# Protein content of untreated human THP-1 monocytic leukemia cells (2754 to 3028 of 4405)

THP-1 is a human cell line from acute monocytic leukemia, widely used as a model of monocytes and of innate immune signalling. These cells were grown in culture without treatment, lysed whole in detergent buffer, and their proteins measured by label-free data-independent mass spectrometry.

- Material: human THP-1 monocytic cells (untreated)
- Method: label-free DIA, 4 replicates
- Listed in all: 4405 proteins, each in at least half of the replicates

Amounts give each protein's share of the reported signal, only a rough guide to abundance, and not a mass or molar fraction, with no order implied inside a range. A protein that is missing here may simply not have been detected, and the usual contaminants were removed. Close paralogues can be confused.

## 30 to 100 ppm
- AACS (Acetoacetyl-CoA synthetase) [Q86V21]
- ACTR1B (Beta-centractin) [P42025]
- ADGRL3 (Adhesion G protein-coupled receptor L3) [Q9HAR2]
- AGK (Acylglycerol kinase, mitochondrial) [Q53H12]
- AHDC1 (Transcription factor Gibbin) [Q5TGY3]
- AIDA (Axin interactor, dorsalization-associated protein) [Q96BJ3]
- AIMP2 (Aminoacyl tRNA synthase complex-interacting multifunctional protein 2) [Q13155]
- ALCAM (CD166 antigen) [Q13740]
- ALG1 (Chitobiosyldiphosphodolichol beta-mannosyltransferase) [Q9BT22]
- AMBRA1 (Activating molecule in BECN1-regulated autophagy protein 1) [Q9C0C7]
- ANKRD13A (Ankyrin repeat domain-containing protein 13A) [Q8IZ07]
- ANKRD17 (Ankyrin repeat domain-containing protein 17) [O75179]
- ANO6 (Anoctamin-6) [Q4KMQ2]
- ARL6IP5 (PRA1 family protein 3) [O75915]
- ASXL2 (Putative Polycomb group protein ASXL2) [Q76L83]
- ATG9A (Autophagy-related protein 9A) [Q7Z3C6]
- ATL2 (Atlastin-2) [Q8NHH9]
- ATP2B1 (Plasma membrane calcium-transporting ATPase 1) [P20020]
- ATP6AP2 (Renin receptor) [O75787]
- ATP6V0A1 (V-type proton ATPase 116 kDa subunit a 1) [Q93050]
- B3GALT6 (Beta-1,3-galactosyltransferase 6) [Q96L58]
- BCOR (BCL-6 corepressor) [Q6W2J9]
- BRD8 (Bromodomain-containing protein 8) [Q9H0E9]
- C1orf52 (UPF0690 protein C1orf52) [Q8N6N3]
- CASP9 (Caspase-9) [P55211]
- CDC45 (Cell division control protein 45 homolog) [O75419]
- CENPB (Major centromere autoantigen B) [P07199]
- CENPP (Centromere protein P) [Q6IPU0]
- CHTF18 (Chromosome transmission fidelity protein 18 homolog) [Q8WVB6]
- CLSPN (Claspin) [Q9HAW4]
- CMAS (N-acylneuraminate cytidylyltransferase) [Q8NFW8]
- CNNM3 (Metal transporter CNNM3) [Q8NE01]
- COG3 (Conserved oligomeric Golgi complex subunit 3) [Q96JB2]
- COPS2 (COP9 signalosome complex subunit 2) [P61201]
- CPVL (Probable serine carboxypeptidase CPVL) [Q9H3G5]
- CRYBB1 (Beta-crystallin B1) [P53674]
- CTIF (CBP80/20-dependent translation initiation factor) [O43310]
- CTTNBP2NL (CTTNBP2 N-terminal-like protein) [Q9P2B4]
- CTU1 (Cytoplasmic tRNA 2-thiolation protein 1) [Q7Z7A3]
- CWF19L1 (CWF19-like protein 1) [Q69YN2]
- CYLD (Ubiquitin carboxyl-terminal hydrolase CYLD) [Q9NQC7]
- DCAF12L1 (DDB1- and CUL4-associated factor 12-like protein 1) [Q5VU92]
- DCP1A (mRNA-decapping enzyme 1A) [Q9NPI6]
- DCPS (m7GpppX diphosphatase) [Q96C86]
- DENND3 (DENN domain-containing protein 3) [A2RUS2]
- DHCR24 (Delta(24)-sterol reductase) [Q15392]
- DHX8 (ATP-dependent RNA helicase DHX8) [Q14562]
- DNAAF10 (Dynein axonemal assembly factor 10) [Q96MX6]
- DNAJA1 (DnaJ homolog subfamily A member 1) [P31689]
- DOK2 (Docking protein 2) [O60496]
- DVL3 (Segment polarity protein dishevelled homolog DVL-3) [Q92997]
- ECD (Protein ecdysoneless homolog) [O95905]
- EHD1 (EH domain-containing protein 1) [Q9H4M9]
- EIF3G (Eukaryotic translation initiation factor 3 subunit G) [O75821]
- ELP2 (Elongator complex protein 2) [Q6IA86]
- EML2 (Echinoderm microtubule-associated protein-like 2) [O95834]
- EPB41 (Protein 4.1) [P11171]
- EPN1 (Epsin-1) [Q9Y6I3]
- EPS15L1 (Epidermal growth factor receptor substrate 15-like 1) [Q9UBC2]
- ERCC5 (DNA excision repair protein ERCC-5) [P28715]
- ERMP1 (Endoplasmic reticulum metallopeptidase 1) [Q7Z2K6]
- FAM83H (Protein FAM83H) [Q6ZRV2]
- FBXL19 (F-box/LRR-repeat protein 19) [Q6PCT2]
- FBXO4 (F-box only protein 4) [Q9UKT5]
- FEN1 (Flap endonuclease 1) [P39748]
- FKBP15 (FK506-binding protein 15) [Q5T1M5]
- FN1 (Fibronectin) [P02751]
- FUS (RNA-binding protein FUS) [P35637]
- FXR1 (RNA-binding protein FXR1) [P51114]
- GAN (Gigaxonin) [Q9H2C0]
- GCLC (Glutamate--cysteine ligase catalytic subunit) [P48506]
- GIGYF1 (GRB10-interacting GYF protein 1) [O75420]
- GINS4 (DNA replication complex GINS protein SLD5) [Q9BRT9]
- GIPC3 (PDZ domain-containing protein GIPC3) [Q8TF64]
- GLA (Alpha-galactosidase A) [P06280]
- GOLIM4 (Golgi integral membrane protein 4) [O00461]
- GYS1 (Glycogen [starch] synthase, muscle) [P13807]
- HAAO (3-hydroxyanthranilate 3,4-dioxygenase) [P46952]
- HAX1 (HCLS1-associated protein X-1) [O00165]
- HINT1 (Adenosine 5'-monophosphoramidase HINT1) [P49773]
- HIRIP3 (HIRA-interacting protein 3) [Q9BW71]
- HIVEP3 (Transcription factor HIVEP3) [Q5T1R4]
- HJURP (Holliday junction recognition protein) [Q8NCD3]
- HMGCS1 (Hydroxymethylglutaryl-CoA synthase, cytoplasmic) [Q01581]
- ICAM3 (Intercellular adhesion molecule 3) [P32942]
- INPP4B (Inositol polyphosphate 4-phosphatase type II) [O15327]
- ISG15 (Ubiquitin-like protein ISG15) [P05161]
- JMJD4 (2-oxoglutarate and iron-dependent oxygenase JMJD4) [Q9H9V9]
- KAT6A (Histone acetyltransferase KAT6A) [Q92794]
- KCTD12 (BTB/POZ domain-containing protein KCTD12) [Q96CX2]
- KDM3B (Lysine-specific demethylase 3B) [Q7LBC6]
- KEAP1 (Kelch-like ECH-associated protein 1) [Q14145]
- KLC4 (Kinesin light chain 4) [Q9NSK0]
- KPNA1 (Importin subunit alpha-5) [P52294]
- LASP1 (LIM and SH3 domain protein 1) [Q14847]
- LATS1 (Serine/threonine-protein kinase LATS1) [O95835]
- LEMD3 (Inner nuclear membrane protein Man1) [Q9Y2U8]
- LETM1 (Mitochondrial proton/calcium exchanger protein) [O95202]
- LUZP1 (Leucine zipper protein 1) [Q86V48]
- MAP1B (Microtubule-associated protein 1B) [P46821]
- MAP3K6 (Mitogen-activated protein kinase kinase kinase 6) [O95382]
- MARK2 (Serine/threonine-protein kinase MARK2) [Q7KZI7]
- MCM3AP (Germinal-center associated nuclear protein) [O60318]
- MEFV (Pyrin) [O15553]
- MEN1 (Menin) [O00255]
- MGST1 (Microsomal glutathione S-transferase 1) [P10620]
- MIA3 (Transport and Golgi organization protein 1 homolog) [Q5JRA6]
- MIDEAS (Mitotic deacetylase-associated SANT domain protein) [Q6PJG2]
- MIS18BP1 (Mis18-binding protein 1) [Q6P0N0]
- MLYCD (Malonyl-CoA decarboxylase, mitochondrial) [O95822]
- MMS19 (MMS19 nucleotide excision repair protein homolog) [Q96T76]
- MOB1A/MOB1B (MOB kinase activator 1A) [Q9H8S9]
- MRM2 (rRNA methyltransferase 2, mitochondrial) [Q9UI43]
- MRPL1 (Large ribosomal subunit protein uL1m) [Q9BYD6]
- MRPL45 (Large ribosomal subunit protein mL45) [Q9BRJ2]
- MRPL55 (Large ribosomal subunit protein mL55) [Q7Z7F7]
- MRPS14 (Small ribosomal subunit protein uS14m) [O60783]
- MRPS15 (Small ribosomal subunit protein uS15m) [P82914]
- MRPS7 (Small ribosomal subunit protein uS7m) [Q9Y2R9]
- MTCH2 (Mitochondrial carrier homolog 2) [Q9Y6C9]
- MTFP1 (Mitochondrial fission process protein 1) [Q9UDX5]
- MTIF2 (Translation initiation factor IF-2, mitochondrial) [P46199]
- MTO1 (5-taurinomethyluridine-[tRNA] synthase subunit MTO1, mitochondrial) [Q9Y2Z2]
- MYEF2 (Myelin expression factor 2) [Q9P2K5]
- MYO5A (Unconventional myosin-Va) [Q9Y4I1]
- NACC1 (Nucleus accumbens-associated protein 1) [Q96RE7]
- NAPG (Gamma-soluble NSF attachment protein) [Q99747]
- NAT1 (Arylamine N-acetyltransferase 1) [P18440]
- NBAS (NBAS subunit of NRZ tethering complex) [A2RRP1]
- NCAM1 (Neural cell adhesion molecule 1) [P13591]
- NCAPG (Condensin complex subunit 3) [Q9BPX3]
- NCF1B/NCF1C/NCF1 (Putative neutrophil cytosol factor 1B) [A6NI72]
- NCOA2 (Nuclear receptor coactivator 2) [Q15596]
- NDUFV2 (NADH dehydrogenase [ubiquinone] flavoprotein 2, mitochondrial) [P19404]
- NFKB1 (Nuclear factor NF-kappa-B p105 subunit) [P19838]
- NOL11 (Nucleolar protein 11) [Q9H8H0]
- NR2C2 (Nuclear receptor subfamily 2 group C member 2) [P49116]
- NR3C1 (Glucocorticoid receptor) [P04150]
- NRAS (GTPase NRas) [P01111]
- NRF1 (Nuclear respiratory factor 1) [Q16656]
- NSMAF (Protein FAN) [Q92636]
- NT5C2 (Cytosolic purine 5'-nucleotidase) [P49902]
- NUDCD1 (NudC domain-containing protein 1) [Q96RS6]
- NUDT16L1 (Tudor-interacting repair regulator protein) [Q9BRJ7]
- NUP153 (Nuclear pore complex protein Nup153) [P49790]
- NVL (Nuclear valosin-containing protein-like) [O15381]
- ODF2 (Outer dense fiber protein 2) [Q5BJF6]
- OSBPL1A (Oxysterol-binding protein-related protein 1) [Q9BXW6]
- OXR1 (Oxidation resistance protein 1) [Q8N573]
- PAPSS1 (Bifunctional 3'-phosphoadenosine 5'-phosphosulfate synthase 1) [O43252]
- PDE3B (cGMP-inhibited 3',5'-cyclic phosphodiesterase 3B) [Q13370]
- PDP1 ([Pyruvate dehydrogenase [acetyl-transferring]]-phosphatase 1, mitochondrial) [Q9P0J1]
- PDSS1 (All trans-polyprenyl-diphosphate synthase PDSS1) [Q5T2R2]
- PHF19 (PHD finger protein 19) [Q5T6S3]
- PHKG2 (Phosphorylase b kinase gamma catalytic chain, liver/testis isoform) [P15735]
- PIK3C2A (Phosphatidylinositol 4-phosphate 3-kinase C2 domain-containing subunit alpha) [O00443]
- PLA2G15 (Lysosomal phospholipase A and acyltransferase) [Q8NCC3]
- PM20D2 (Xaa-Arg dipeptidase) [Q8IYS1]
- PNPLA6 (Patatin-like phospholipase domain-containing protein 6) [Q8IY17]
- PPAN (Suppressor of SWI4 1 homolog) [Q9NQ55]
- PPP1R3G (Protein phosphatase 1 regulatory subunit 3G) [B7ZBB8]
- PPP1R8 (Nuclear inhibitor of protein phosphatase 1) [Q12972]
- PPP4R1 (Serine/threonine-protein phosphatase 4 regulatory subunit 1) [Q8TF05]
- PPP6C (Serine/threonine-protein phosphatase 6 catalytic subunit) [O00743]
- PRMT1 (Protein arginine N-methyltransferase 1) [Q99873]
- PRPF38A (Pre-mRNA-splicing factor 38A) [Q8NAV1]
- PSD4 (PH and SEC7 domain-containing protein 4) [Q8NDX1]
- PSMD11 (26S proteasome non-ATPase regulatory subunit 11) [O00231]
- PSRC1 (Proline/serine-rich coiled-coil protein 1) [Q6PGN9]
- PTGES2 (Prostaglandin E synthase 2) [Q9H7Z7]
- PTGR2 (Prostaglandin reductase 2) [Q8N8N7]
- PWP2 (Periodic tryptophan protein 2 homolog) [Q15269]
- QDPR (Dihydropteridine reductase) [P09417]
- RAB35 (Ras-related protein Rab-35) [Q15286]
- RABEP1 (Rab GTPase-binding effector protein 1) [Q15276]
- RABL2A/RABL2B (Rab-like protein 2A) [Q9UBK7]
- RAD18 (E3 ubiquitin-protein ligase RAD18) [Q9NS91]
- RANBP9 (Ran-binding protein 9) [Q96S59]
- RBM28 (RNA-binding protein 28) [Q9NW13]
- RBM5 (RNA-binding protein 5) [P52756]
- RBM7 (RNA-binding protein 7) [Q9Y580]
- RFX5 (DNA-binding protein RFX5) [P48382]
- RLIM (E3 ubiquitin-protein ligase RLIM) [Q9NVW2]
- RNF123 (E3 ubiquitin-protein ligase RNF123) [Q5XPI4]
- RNF31 (E3 ubiquitin-protein ligase RNF31) [Q96EP0]
- ROBO1 (Roundabout homolog 1) [Q9Y6N7]
- RRP36 (Ribosomal RNA processing protein 36 homolog) [Q96EU6]
- RXRB (Retinoic acid receptor RXR-beta) [P28702]
- SAP30BP (SAP30-binding protein) [Q9UHR5]
- SAPCD2 (Suppressor APC domain-containing protein 2) [Q86UD0]
- SCYL2 (SCY1-like protein 2) [Q6P3W7]
- SCYL3 (Protein-associating with the carboxyl-terminal domain of ezrin) [Q8IZE3]
- SETX (Probable helicase senataxin) [Q7Z333]
- SH2B2 (SH2B adapter protein 2) [O14492]
- SHPRH (E3 ubiquitin-protein ligase SHPRH) [Q149N8]
- SIMC1 (SUMO-interacting motif-containing protein 1) [Q8NDZ2]
- SIRT2 (NAD-dependent protein deacetylase sirtuin-2) [Q8IXJ6]
- SLC27A3 (Long-chain fatty acid transport protein 3) [Q5K4L6]
- SLC30A1 (Proton-coupled zinc antiporter SLC30A1) [Q9Y6M5]
- SLC35B1 (Solute carrier family 35 member B1) [P78383]
- SLC9A8 (Sodium/hydrogen exchanger 8) [Q9Y2E8]
- SMAD3 (Mothers against decapentaplegic homolog 3) [P84022]
- SMARCAL1 (SWI/SNF-related matrix-associated actin-dependent regulator of chromatin subfamily A-like protein 1) [Q9NZC9]
- SMARCB1 (SWI/SNF-related matrix-associated actin-dependent regulator of chromatin subfamily B member 1) [Q12824]
- SMARCD1 (SWI/SNF-related matrix-associated actin-dependent regulator of chromatin subfamily D member 1) [Q96GM5]
- SMC5 (Structural maintenance of chromosomes protein 5) [Q8IY18]
- SMTN (Smoothelin) [P53814]
- SNTB1 (Beta-1-syntrophin) [Q13884]
- SNX18 (Sorting nexin-18) [Q96RF0]
- SNX5 (Sorting nexin-5) [Q9Y5X3]
- SPAST (Spastin) [Q9UBP0]
- SPC24 (Kinetochore protein Spc24) [Q8NBT2]
- SPECC1L (Cytospin-A) [Q69YQ0]
- SPG21 (Maspardin) [Q9NZD8]
- SPN (Leukosialin) [P16150]
- SRI (Sorcin) [P30626]
- STAT6 (Signal transducer and activator of transcription 6) [P42226]
- STX12 (Syntaxin-12) [Q86Y82]
- STXBP5 (Syntaxin-binding protein 5) [Q5T5C0]
- SUCLA2 (Succinate--CoA ligase [ADP-forming] subunit beta, mitochondrial) [Q9P2R7]
- SUPV3L1 (ATP-dependent RNA helicase SUPV3L1, mitochondrial) [Q8IYB8]
- TAF3 (Transcription initiation factor TFIID subunit 3) [Q5VWG9]
- TAF5L (TAF5-like RNA polymerase II p300/CBP-associated factor-associated factor 65 kDa subunit 5L) [O75529]
- TAF7 (Transcription initiation factor TFIID subunit 7) [Q15545]
- TBC1D8 (TBC1 domain family member 8) [O95759]
- TEP1 (Telomerase protein component 1) [Q99973]
- THADA (tRNA (32-2'-O)-methyltransferase regulator THADA) [Q6YHU6]
- TICRR (Treslin) [Q7Z2Z1]
- TIMELESS (Protein timeless homolog) [Q9UNS1]
- TJAP1 (Tight junction-associated protein 1) [Q5JTD0]
- TLN2 (Talin-2) [Q9Y4G6]
- TMEM160 (Transmembrane protein 160) [Q9NX00]
- TMEM68 (DGAT1/2-independent enzyme synthesizing storage lipids) [Q96MH6]
- TNFAIP2 (Tumor necrosis factor alpha-induced protein 2) [Q03169]
- TOR1A (Torsin-1A) [O14656]
- TPGS1 (Tubulin polyglutamylase complex subunit 1) [Q6ZTW0]
- TRIP10 (Cdc42-interacting protein 4) [Q15642]
- TRIT1 (tRNA dimethylallyltransferase) [Q9H3H1]
- TRMT6 (tRNA (adenine(58)-N(1))-methyltransferase non-catalytic subunit TRM6) [Q9UJA5]
- TSEN2 (tRNA-splicing endonuclease subunit Sen2) [Q8NCE0]
- TTC14 (Tetratricopeptide repeat protein 14) [Q96N46]
- TTC28 (Tetratricopeptide repeat protein 28) [Q96AY4]
- TTC4 (Tetratricopeptide repeat protein 4) [O95801]
- TTC7A (Tetratricopeptide repeat protein 7A) [Q9ULT0]
- TTC9C (Tetratricopeptide repeat protein 9C) [Q8N5M4]
- TTF2 (Transcription termination factor 2) [Q9UNY4]
- UAP1 (UDP-N-acetylhexosamine pyrophosphorylase) [Q16222]
- UBE2T (Ubiquitin-conjugating enzyme E2 T) [Q9NPD8]
- UBXN7 (UBX domain-containing protein 7) [O94888]
- ULK3 (Serine/threonine-protein kinase ULK3) [Q6PHR2]
- USF2 (Upstream stimulatory factor 2) [Q15853]
- USP11 (Ubiquitin carboxyl-terminal hydrolase 11) [P51784]
- USP13 (Ubiquitin carboxyl-terminal hydrolase 13) [Q92995]
- USP16 (Ubiquitin carboxyl-terminal hydrolase 16) [Q9Y5T5]
- VAV3 (Guanine nucleotide exchange factor VAV3) [Q9UKW4]
- VIPAS39 (Spermatogenesis-defective protein 39 homolog) [Q9H9C1]
- VPS18 (Vacuolar protein sorting-associated protein 18 homolog) [Q9P253]
- VPS33A (Vacuolar protein sorting-associated protein 33A) [Q96AX1]
- VPS36 (Vacuolar protein-sorting-associated protein 36) [Q86VN1]
- VTI1B (Vesicle transport through interaction with t-SNAREs homolog 1B) [Q9UEU0]
- WASH6P (WAS protein family homolog 6) [Q9NQA3]
- WDFY1 (WD repeat and FYVE domain-containing protein 1) [Q8IWB7]
- WDFY3 (WD repeat and FYVE domain-containing protein 3) [Q8IZQ1]
- WDR3 (WD repeat-containing protein 3) [Q9UNX4]
- WDR47 (WD repeat-containing protein 47) [O94967]
- WDR55 (WD repeat-containing protein 55) [Q9H6Y2]
- WDR81 (WD repeat-containing protein 81) [Q562E7]
- WRNIP1 (ATPase WRNIP1) [Q96S55]
- YJU2 (Splicing factor YJU2) [Q9BW85]
- ZC3H12D (Probable ribonuclease ZC3H12D) [A2A288]
- ZC3H8 (Zinc finger CCCH domain-containing protein 8) [Q8N5P1]
- ZDHHC17 (Palmitoyltransferase ZDHHC17) [Q8IUH5]
- ZGPAT (Zinc finger CCCH-type with G patch domain-containing protein) [Q8N5A5]
- ZNF516 (Zinc finger protein 516) [Q92618]
- ZNF670 (Zinc finger protein 670) [Q9BS34]